Title: Vitis vinifera VIT_17s0000g07640, Uncharacterized protein

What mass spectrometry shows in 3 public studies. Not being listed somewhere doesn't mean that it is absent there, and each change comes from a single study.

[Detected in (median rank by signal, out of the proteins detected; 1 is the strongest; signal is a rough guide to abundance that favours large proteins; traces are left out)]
berry skin | no. 220 of 1000 (1 study)
berry mesocarp | no. 380 of 1400 (1 study)
berry skin (Vitis vinifera with Vitis berlandieri with Vitis riparia) | no. 340 of 1000 (1 study)
young leaf | no. 1100 of 2400 (1 study)
young leaf (Vitis vinifera with Grapevine red blotch virus) | no. 1200 of 2400 (1 study)
leaf petiole (Vitis vinifera with Grapevine red blotch virus) | no. 1600 of 4000 (1 study)
leaf petiole | no. 1700 of 3900 (1 study)
leaf | no. 1400 of 2300 (1 study)
leaf (Vitis vinifera with Grapevine red blotch virus) | no. 1400 of 2400 (1 study)

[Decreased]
berry mesocarp of Niagara Rosada grapevine | veraison vs pre-veraison | 2.1-fold (n=3)
berry mesocarp of Niagara Rosada grapevine | post-veraison vs pre-veraison | 8-fold (n=3)
berry mesocarp of Niagara Rosada grapevine | post-veraison vs veraison | 3.5-fold (n=3)